Rattus norvegicus Epha3, Isoform of O08680, Ephrin type-A receptor 3 [G3V9D5]

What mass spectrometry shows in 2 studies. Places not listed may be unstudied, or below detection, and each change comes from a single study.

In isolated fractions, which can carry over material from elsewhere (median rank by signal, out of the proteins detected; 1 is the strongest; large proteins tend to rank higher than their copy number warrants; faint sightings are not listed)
- L6 myoblasts, membranes	#1200 of 6200 (1 study)

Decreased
- membrane-enriched fraction of rat L6 myoblast cell line differentiated into myotubes; 3 days of differentiation vs undifferentiated myoblasts: 1.6x (n=3)
- membrane-enriched fraction of rat L6 myoblast cell line differentiated into myotubes; 7-day myotubes vs undifferentiated myoblasts: 2.1x (n=3)
- neonatal rat ventricular myocytes in culture; Tbx18 transduction vs GFP transduction: 1.8x (n=5)